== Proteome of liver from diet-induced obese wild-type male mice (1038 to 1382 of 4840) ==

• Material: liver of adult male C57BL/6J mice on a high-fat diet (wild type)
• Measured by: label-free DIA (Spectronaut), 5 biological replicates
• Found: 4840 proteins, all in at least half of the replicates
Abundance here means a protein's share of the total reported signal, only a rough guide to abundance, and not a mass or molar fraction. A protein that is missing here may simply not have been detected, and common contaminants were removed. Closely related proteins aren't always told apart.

gene_name,protein,amount (ppm),detected_in
Rhog,Rho-related GTP-binding protein RhoG,110,5/5
Nhlrc2,NHL repeat-containing protein 2,110,5/5
Ephx1,Epoxide hydrolase 1,100,5/5
Nudt7,Peroxisomal coenzyme A diphosphatase NUDT7,100,5/5
Pacsin3,Protein kinase C and casein kinase II substrate protein 3,100,5/5
Gk,Glycerol kinase,100,5/5
Capns1,Calpain small subunit 1,100,5/5
Nfs1,Cysteine desulfurase,100,5/5
Prkra,Interferon-inducible double-stranded RNA-dependent protein kinase activator A,100,5/5
H1-0,Histone H1.0,100,5/5
Memo1,Protein MEMO1,100,5/5
Gstm4,Glutathione S-transferase Mu 4,100,5/5
Pgp,Glycerol-3-phosphate phosphatase,100,5/5
Mrpl57,Large ribosomal subunit protein mL63,100,5/5
Nadsyn1,Glutamine-dependent NAD(+) synthetase,100,4/5
Nfu1,"NFU1 iron-sulfur cluster scaffold homolog, mitochondrial",100,5/5
Nras,GTPase NRas,100,5/5
Rpl38,Large ribosomal subunit protein eL38,100,5/5
Ca5a,"Carbonic anhydrase 5A, mitochondrial",100,5/5
Hao1,2-Hydroxyacid oxidase 1,100,5/5
Acat3,Acetyl-Coenzyme A acetyltransferase 3,100,5/5
Acbd5,Acyl-CoA-binding domain-containing protein 5,100,5/5
Uba5,Ubiquitin-like modifier-activating enzyme 5,100,5/5
Galt,Galactose-1-phosphate uridylyltransferase,100,3/5
Purb,Transcriptional regulator protein Pur-beta,100,5/5
Skp1,S-phase kinase-associated protein 1,100,5/5
Vdac3,Non-selective voltage-gated ion channel VDAC3,100,5/5
Elavl1,ELAV-like protein 1,100,5/5
Acot4,Peroxisomal succinyl-coenzyme A thioesterase,100,5/5
Gfpt1,Glutamine--fructose-6-phosphate aminotransferase [isomerizing] 1,100,5/5
Sirt5,"NAD-dependent protein deacylase sirtuin-5, mitochondrial",100,5/5
Ube2v1,Ubiquitin-conjugating enzyme E2 variant 1,100,4/5
Spcs2,Signal peptidase complex subunit 2,100,5/5
Ptpa,Serine/threonine-protein phosphatase 2A activator,100,5/5
Ahnak2,"Isoform of Q3URZ6, AHNAK nucleoprotein 2",100,5/5
Ifi47,IRG-type G domain-containing protein,100,5/5
Metap1,Methionine aminopeptidase 1,100,5/5
Echdc2,"Enoyl-CoA hydratase domain-containing protein 2, mitochondrial",100,5/5
Fam50a,Protein FAM50A,100,5/5
Ruvbl1,RuvB-like 1,100,5/5
Marcks,Myristoylated alanine-rich C-kinase substrate,100,5/5
Eefsec,Selenocysteine-specific elongation factor,100,5/5
Alyref,THO complex subunit 4,100,5/5
Sdhaf2,"Succinate dehydrogenase assembly factor 2, mitochondrial",100,5/5
Sfxn1,Sideroflexin-1,100,5/5
Pter,N-acetyltaurine hydrolase,100,5/5
Eif4e,Eukaryotic translation initiation factor 4E,100,5/5
Dnajb11,DnaJ homolog subfamily B member 11,100,5/5
Ighm,Immunoglobulin heavy constant mu,99,5/5
Mia2,Melanoma inhibitory activity protein 2,99,5/5
Scpep1,Retinoid-inducible serine carboxypeptidase,99,5/5
Cmas,"Isoform of Q99KK2, CMP-N-acetylneuraminic acid synthase",99,5/5
Psmd3,26S proteasome non-ATPase regulatory subunit 3,99,5/5
Hsd17b13,17-beta-hydroxysteroid dehydrogenase 13,99,5/5
Hmgb2,High mobility group protein B2,99,5/5
Lmnb2,Lamin-B2,99,5/5
Prkar1a,cAMP-dependent protein kinase type I-alpha regulatory subunit,99,5/5
Fam98b,Protein FAM98B,99,5/5
Psmd11,26S proteasome non-ATPase regulatory subunit 11,99,5/5
Tapt1,Transmembrane anterior posterior transformation protein 1,99,5/5
Rtf2,Replication termination factor 2,99,5/5
Gpt2,Alanine aminotransferase 2,98,5/5
Ppm1a,Protein phosphatase 1A,98,5/5
Ociad1,OCIA domain-containing protein 1,98,5/5
Pmm2,Phosphomannomutase 2,98,5/5
S100a8,Protein S100-A8,98,5/5
Eif2s1,Eukaryotic translation initiation factor 2 subunit 1,98,5/5
Fkbp8,Peptidyl-prolyl cis-trans isomerase FKBP8,98,4/5
Ddi2,Protein DDI1 homolog 2,97,5/5
Gm4951,IRG-type G domain-containing protein,97,5/5
Agxt,Alanine--glyoxylate aminotransferase,97,5/5
Rbbp9,Serine hydrolase RBBP9,97,5/5
Rpl34,Large ribosomal subunit protein eL34,97,5/5
Agl,4-alpha-glucanotransferase,97,5/5
Ugt3a2,UDP-glucuronosyltransferase 3A2,97,5/5
Esd,S-formylglutathione hydrolase,97,5/5
Uba1,Ubiquitin-like modifier-activating enzyme 1,97,5/5
Mars1,"Methionine--tRNA ligase, cytoplasmic",97,5/5
Cluh,"Isoform of Q5SW19, Clustered mitochondria protein homolog",97,5/5
Hdgf,Hepatoma-derived growth factor,96,5/5
Sec24d,"Sec24-related gene family, member D (S. cerevisiae)",96,5/5
Tor1aip2,Torsin-1A-interacting protein 2,96,5/5
Numb,Protein numb homolog,96,5/5
Srp54,Signal recognition particle subunit SRP54,96,5/5
Ran,GTP-binding nuclear protein Ran,96,5/5
Mvp,Major vault protein,95,5/5
Hnrnpdl,"Isoform of Q9Z130, Heterogeneous nuclear ribonucleoprotein D-like",95,5/5
Cnbp,CCHC-type zinc finger nucleic acid binding protein,95,5/5
Vps29,Vacuolar protein sorting-associated protein 29,95,5/5
Psmd8,26S proteasome non-ATPase regulatory subunit 8,95,5/5
Hnrnpf,Heterogeneous nuclear ribonucleoprotein F,95,5/5
Gemin5,Gem-associated protein 5,95,5/5
Ostf1,Osteoclast-stimulating factor 1,95,5/5
Tapbp,Tapasin,95,4/5
Psmb7,Proteasome subunit beta type-7,95,5/5
Rac3,Ras-related C3 botulinum toxin substrate 3,95,5/5
Adi1,Acireductone dioxygenase,95,5/5
Gm21992,"Gm21992 readthrough, Predicted gene 21992",94,5/5
Nudt21,Cleavage and polyadenylation specificity factor subunit 5,94,5/5
Ube2g1,Ubiquitin-conjugating enzyme E2 G1,94,5/5
Tubb3,Tubulin beta-3 chain,94,3/5
Ndufb9,NADH dehydrogenase [ubiquinone] 1 beta subcomplex subunit 9,94,5/5
Hnrnpk,Heterogeneous nuclear ribonucleoprotein K,94,5/5
Creld1,Protein disulfide isomerase Creld1,93,5/5
Usp9x,"Isoform of P70398, Ubiquitinyl hydrolase 1",93,5/5
Ces2a,Pyrethroid hydrolase Ces2a,93,5/5
Surf4,Surfeit locus protein 4,93,5/5
Ckb,Creatine kinase B-type,93,5/5
Scrn3,Secernin-3,93,5/5
H6pd,GDH/6PGL endoplasmic bifunctional protein,93,5/5
Lamtor1,Ragulator complex protein LAMTOR1,93,5/5
Thrsp,Thyroid hormone-inducible hepatic protein,93,5/5
Tjp3,Tight junction protein ZO-3,92,5/5
Cndp2,Cytosolic non-specific dipeptidase,92,5/5
Abhd12,Lysophosphatidylserine lipase ABHD12,92,5/5
Arhgdia,Rho GDP-dissociation inhibitor 1,92,5/5
Pgls,6-phosphogluconolactonase,92,5/5
Ssr4,Translocon-associated protein subunit delta,92,5/5
Cdc37,Hsp90 co-chaperone Cdc37,92,5/5
Ap2a1,AP-2 complex subunit alpha-1,92,5/5
Eif3l,Eukaryotic translation initiation factor 3 subunit L,91,5/5
Cct7,T-complex protein 1 subunit eta,91,5/5
Rer1,Protein RER1,91,4/5
Aqp1,Aquaporin-1,91,3/5
Itih4,"Inter alpha-trypsin inhibitor, heavy chain 4",91,5/5
Vps4b,Vacuolar protein sorting-associated protein 4B,91,5/5
Pafah1b1,Platelet-activating factor acetylhydrolase IB subunit beta,91,5/5
Ddx39b,Spliceosome RNA helicase Ddx39b,91,5/5
Idh3g,"Isocitrate dehydrogenase [NAD] subunit gamma 1, mitochondrial",91,5/5
Uso1,General vesicular transport factor p115,91,5/5
Nptn,Neuroplastin,91,5/5
Npc2,NPC intracellular cholesterol transporter 2,91,5/5
Commd3,COMM domain-containing protein 3,91,5/5
Iigp1,Interferon-inducible GTPase 1,91,5/5
Rpl31,Large ribosomal subunit protein eL31,91,5/5
Tcp1,T-complex protein 1 subunit alpha,90,5/5
Sqstm1,Sequestosome-1,90,5/5
Gne,Bifunctional UDP-N-acetylglucosamine 2-epimerase/N-acetylmannosamine kinase,90,5/5
Coq6,"Ubiquinone biosynthesis monooxygenase COQ6, mitochondrial",90,5/5
Mbl2,Mannose-binding protein C,90,5/5
Larp1,La-related protein 1,90,5/5
Ptpn6,Tyrosine-protein phosphatase non-receptor type 6,90,5/5
Tmod3,Tropomodulin-3,89,5/5
Camk2g,Calcium/calmodulin-dependent protein kinase type II subunit gamma,89,5/5
Cyp4a14,Cytochrome P450 4A14,89,5/5
Sf3b1,Splicing factor 3B subunit 1,89,5/5
Slc35a3,"Isoform of Q8R1T4, UDP-N-acetylglucosamine transporter",89,4/5
Man1a1,"Mannosyl-oligosaccharide 1,2-alpha-mannosidase IA",89,5/5
Lmf1,Lipase maturation factor 1,89,5/5
Mrpl28,Large ribosomal subunit protein bL28m,89,5/5
Ndufaf2,NADH dehydrogenase [ubiquinone] 1 alpha subcomplex assembly factor 2,89,5/5
Ywhab,14-3-3 protein beta/alpha,89,5/5
Hrg,Histidine-rich glycoprotein,88,5/5
Stip1,Stress-induced-phosphoprotein 1,88,5/5
Sh3glb2,Endophilin-B2,88,5/5
Nucb1,Nucleobindin-1,88,5/5
Cyp4a12b,Cytochrome P450 4A12B,88,5/5
Ywhag,14-3-3 protein gamma,88,5/5
Tbcel,Tubulin-specific chaperone cofactor E-like protein,88,5/5
Uba7,Ubiquitin-like modifier-activating enzyme 7,88,5/5
Ndufa10,"NADH dehydrogenase [ubiquinone] 1 alpha subcomplex subunit 10, mitochondrial",88,5/5
Cops3,COP9 signalosome complex subunit 3,88,5/5
A1cf,APOBEC1 complementation factor,88,5/5
Smap,Small acidic protein,87,4/5
Pam16,Mitochondrial import inner membrane translocase subunit TIM16,87,5/5
Snx5,Sorting nexin-5,87,5/5
Rpl27,Large ribosomal subunit protein eL27,87,5/5
Gldc,"Glycine dehydrogenase (decarboxylating), mitochondrial",87,5/5
H2-K1,"H-2 class I histocompatibility antigen, K-B alpha chain",87,5/5
C6,Complement component C6,87,5/5
Kng1,Kininogen-1,87,5/5
Selenot,Thioredoxin reductase-like selenoprotein T,87,5/5
Lman2,Vesicular integral-membrane protein VIP36,87,5/5
Akap10,"A-kinase anchor protein 10, mitochondrial",87,5/5
Numa1,Nuclear mitotic apparatus protein 1,87,5/5
Ugt2b1,UDP-glucuronosyltransferase,86,5/5
Gfm1,"Elongation factor G, mitochondrial",86,5/5
Klc3,Kinesin light chain 3,86,5/5
Kyat1,Kynurenine--oxoglutarate transaminase 1,86,5/5
Srp68,Signal recognition particle subunit SRP68,86,5/5
Eef1e1,Eukaryotic translation elongation factor 1 epsilon-1,85,5/5
Rfk,Riboflavin kinase,85,5/5
Sorbs2,Sorbin and SH3 domain-containing protein 2,85,5/5
Fbl,rRNA 2'-O-methyltransferase fibrillarin,85,5/5
Xdh,Xanthine dehydrogenase/oxidase,85,5/5
Myo6,"Isoform of Q64331, Unconventional myosin-6",84,5/5
Stxbp1,Syntaxin-binding protein 1,84,5/5
Hdlbp,Vigilin,84,5/5
Ca14,Carbonic anhydrase 14,84,5/5
Dhdh,"Trans-1,2-dihydrobenzene-1,2-diol dehydrogenase",84,5/5
Cyp3a11,Cytochrome P450 3A11,84,5/5
Dpp3,Dipeptidyl peptidase 3,84,5/5
Rps13,Small ribosomal subunit protein uS15,84,5/5
Srsf7,Serine/arginine-rich splicing factor 7,84,5/5
Mapkapk2,MAP kinase-activated protein kinase 2,84,5/5
Msn,Moesin,83,5/5
Kmo,Kynurenine 3-monooxygenase,83,5/5
Slc38a3,Sodium-coupled neutral amino acid transporter 3,83,5/5
H2-Q10,"H-2 class I histocompatibility antigen, Q10 alpha chain",83,4/5
Fkbp1a,Peptidyl-prolyl cis-trans isomerase FKBP1A,83,5/5
Eif4b,Eukaryotic translation initiation factor 4B,83,5/5
Ndufs8,"NADH dehydrogenase [ubiquinone] iron-sulfur protein 8, mitochondrial",83,5/5
Rpl36a,Large ribosomal subunit protein eL42,83,5/5
Ufm1,Ubiquitin-fold modifier 1,83,5/5
Lonp1,"Lon protease homolog, mitochondrial",83,5/5
Tpd52,"Isoform of Q62393, Tumor protein D52",83,5/5
Srgap2,SLIT-ROBO Rho GTPase-activating protein 2,82,5/5
Itsn1,Intersectin-1,82,5/5
Fggy,FGGY carbohydrate kinase domain-containing protein,82,5/5
Bin1,Myc box-dependent-interacting protein 1,82,5/5
Capn2,Calpain-2 catalytic subunit,82,5/5
Sptan1,"Isoform of P16546, Spectrin alpha chain, non-erythrocytic 1",82,5/5
Dctn2,Dynactin subunit 2,82,5/5
Chmp2a,Charged multivesicular body protein 2a,82,5/5
Serpina1d,Alpha-1-antitrypsin 1-4,82,5/5
Eif3k,Eukaryotic translation initiation factor 3 subunit K,82,5/5
Smc1a,Structural maintenance of chromosomes protein 1A,82,5/5
Serpina1e,Alpha-1-antitrypsin 1-5,81,5/5
Mia3,Transport and Golgi organization protein 1 homolog,81,5/5
Lgmn,Legumain,81,5/5
Hnrnpa1,Heterogeneous nuclear ribonucleoprotein A1,81,5/5
Gba1,Lysosomal acid glucosylceramidase,81,5/5
Tpmt,Thiopurine S-methyltransferase,81,5/5
Syap1,Synapse-associated protein 1,81,5/5
Erap1,Endoplasmic reticulum aminopeptidase 1,81,5/5
Sub1,Activated RNA polymerase II transcriptional coactivator p15,81,5/5
Fnta,Protein farnesyltransferase/geranylgeranyltransferase type-1 subunit alpha,81,5/5
Hpgd,15-hydroxyprostaglandin dehydrogenase [NAD(+)],80,5/5
Copb2,Coatomer subunit beta',80,5/5
Cyp4a12a,Cytochrome P450 4A12A,80,5/5
Myh1,Myosin-1,80,3/5
Utrn,Utrophin,80,5/5
Prelp,Prolargin,80,5/5
Akr1c12,Aldo_ket_red domain-containing protein,80,5/5
Casp7,Caspase-7,80,5/5
Klhdc7a,Kelch domain-containing protein 7A,80,4/5
Fhl1,"Isoform of P97447, Four and a half LIM domains protein 1",80,5/5
Dctn1,Dynactin subunit 1,80,5/5
Eif3c,Eukaryotic translation initiation factor 3 subunit C,80,5/5
Lhpp,Phospholysine phosphohistidine inorganic pyrophosphate phosphatase,79,5/5
Lonp2,"Lon protease homolog 2, peroxisomal",79,5/5
Gstm3,Glutathione S-transferase Mu 3,79,5/5
Selenoo,"Protein adenylyltransferase SelO, mitochondrial",79,5/5
Atp11c,Phospholipid-transporting ATPase 11C,79,5/5
Dtd2,D-aminoacyl-tRNA deacylase 2,79,5/5
Tmed4,Transmembrane emp24 domain-containing protein 4,79,5/5
Dnaja2,DnaJ homolog subfamily A member 2,79,5/5
Tnfrsf21,Tumor necrosis factor receptor superfamily member 21,79,4/5
Psmd4,26S proteasome non-ATPase regulatory subunit 4,79,3/5
Mrpl53,Large ribosomal subunit protein mL53,79,5/5
Ddx21,Nucleolar RNA helicase 2,79,5/5
Anxa2,Annexin A2,79,5/5
Bcas2,Pre-mRNA-splicing factor SPF27,79,5/5
Nmral1,NmrA-like family domain-containing protein 1,78,5/5
Ces1e,Carboxylesterase 1E,78,5/5
Npepl1,Probable aminopeptidase NPEPL1,78,5/5
Urb1,Nucleolar pre-ribosomal-associated protein 1,78,4/5
Amdhd2,N-acetylglucosamine-6-phosphate deacetylase,78,4/5
Rps2,Small ribosomal subunit protein uS5,78,5/5
Vdac2,Non-selective voltage-gated ion channel VDAC2,78,5/5
RTRAF,"RNA transcription, translation and transport factor protein",78,5/5
Col6a1,Collagen alpha-1(VI) chain,78,5/5
Prodh,"Proline dehydrogenase 1, mitochondrial",78,5/5
Nedd8,Ubiquitin-like protein NEDD8,78,5/5
Cyp2c70,Cytochrome P450 2C70,77,5/5
Gphn,Gephyrin,77,5/5
Ap2a2,AP-2 complex subunit alpha-2,77,5/5
Tpp1,Tripeptidyl-peptidase 1,77,5/5
Ryr1,Ryanodine receptor 1,77,5/5
Ambp,Protein AMBP,77,5/5
Naa35,"N-alpha-acetyltransferase 35, NatC auxiliary subunit",77,3/5
Rala,Ras-related protein Ral-A,77,5/5
Clpx,"ATP-dependent clpX-like chaperone, mitochondrial",77,5/5
Sltm,SAFB-like transcription modulator,77,5/5
Stt3a,Dolichyl-diphosphooligosaccharide--protein glycosyltransferase subunit STT3A,77,5/5
Nat2,Arylamine N-acetyltransferase 2,77,3/5
Cyp4b1,Cytochrome P450 4B1,76,5/5
Myg1,MYG1 exonuclease,76,5/5
Hm13,Signal peptide peptidase,76,4/5
Gart,Trifunctional purine biosynthetic protein adenosine-3,76,5/5
Ddx3y,ATP-dependent RNA helicase DDX3Y,76,5/5
C3,Complement C3,76,5/5
Prrc1,Protein PRRC1,76,5/5
Ewsr1,RNA-binding protein EWS,76,5/5
Farsb,Phenylalanine--tRNA ligase beta subunit,76,5/5
Gga1,ADP-ribosylation factor-binding protein GGA1,76,5/5
Acta1,"Actin, alpha skeletal muscle",76,5/5
Prep,Prolyl endopeptidase,76,5/5
Agmo,Alkylglycerol monooxygenase,76,4/5
Mrps28,Small ribosomal subunit protein bS1m,76,4/5
Ighg1,Ig gamma-1 chain C region secreted form,76,5/5
Actr1a,Alpha-centractin,75,5/5
Plxnb2,Plexin-B2,75,5/5
Dlg1,Disks large homolog 1,75,5/5
Dazap1,DAZ-associated protein 1,75,5/5
Dhrs11,Dehydrogenase/reductase SDR family member 11,75,5/5
Gnb1,Guanine nucleotide-binding protein G(I)/G(S)/G(T) subunit beta-1,75,5/5
Smndc1,Survival of motor neuron-related-splicing factor 30,75,5/5
Rhob,Rho-related GTP-binding protein RhoB,75,5/5
Serpina1b,Alpha-1-antitrypsin 1-2,75,5/5
Mtdh,Protein LYRIC,75,5/5
Fam98c,"Family with sequence similarity 98, member C",75,5/5
Snrpa1,U2 small nuclear ribonucleoprotein A',75,5/5
Ogt,UDP-N-acetylglucosamine--peptide N-acetylglucosaminyltransferase 110 kDa subunit,74,5/5
Arhgdib,Rho GDP-dissociation inhibitor 2,74,5/5
Ogn,Mimecan,74,5/5
Ccz1,Vacuolar fusion protein CCZ1 homolog,74,5/5
Cp,"Isoform of Q61147, Ceruloplasmin",74,5/5
Rangap1,Ran GTPase-activating protein 1,74,5/5
Aadat,"Kynurenine/alpha-aminoadipate aminotransferase, mitochondrial",74,5/5
Eif5b,Eukaryotic translation initiation factor 5B,74,5/5
Pctp,"Isoform of P53808, START domain-containing protein",74,5/5
Eif3d,Eukaryotic translation initiation factor 3 subunit D,74,5/5
Mrpl24,Large ribosomal subunit protein uL24m,74,5/5
Ndufb8,"NADH dehydrogenase [ubiquinone] 1 beta subcomplex subunit 8, mitochondrial",74,5/5
Atg3,Ubiquitin-like-conjugating enzyme ATG3,74,5/5
Dgcr8,Microprocessor complex subunit DGCR8,74,4/5
Pdcd4,Programmed cell death protein 4,74,5/5
2900026A02Rik,"Isoform of Q8BRV5, Tankyrase_bdg_C domain-containing protein",74,5/5
Csnk2b,Casein kinase II subunit beta,74,5/5
Capza2,F-actin-capping protein subunit alpha-2,74,5/5
Tollip,Toll-interacting protein,74,4/5
Micos13,MICOS complex subunit MIC13,73,5/5
Erp29,Endoplasmic reticulum resident protein 29,73,5/5
Khdrbs1,"KH domain-containing, RNA-binding, signal transduction-associated protein 1",73,5/5
Nup160,Nuclear pore complex protein Nup160,73,5/5
Tmbim6,Bax inhibitor 1,73,5/5
Tns1,"Isoform of E9Q0S6, Tensin 1",73,5/5
Ap2b1,AP-2 complex subunit beta,73,5/5
Szt2,KICSTOR complex protein SZT2,73,5/5
Bola1,BolA-like protein 1,73,5/5
Aldh5a1,"Succinate-semialdehyde dehydrogenase, mitochondrial",72,5/5
Ndufs7,"NADH dehydrogenase [ubiquinone] iron-sulfur protein 7, mitochondrial",72,5/5
Bsg,Basigin,72,5/5
Cul5,Cullin-5,72,5/5
Safb2,Scaffold attachment factor B2,72,5/5
Acy3,N-acyl-aromatic-L-amino acid amidohydrolase (carboxylate-forming),72,4/5
Pecr,Peroxisomal trans-2-enoyl-CoA reductase,72,3/5
Mrpl58,Large ribosomal subunit protein mL62,72,5/5
Psma2,Proteasome subunit alpha type-2,72,5/5
Sec63,Translocation protein SEC63 homolog,72,5/5
Ctnnd1,Catenin delta-1,72,5/5
Ahsg,Alpha-2-HS-glycoprotein,72,5/5
Mtus1,Microtubule-associated tumor suppressor 1 homolog,72,5/5
Stam,Signal transducing adapter molecule 1,72,5/5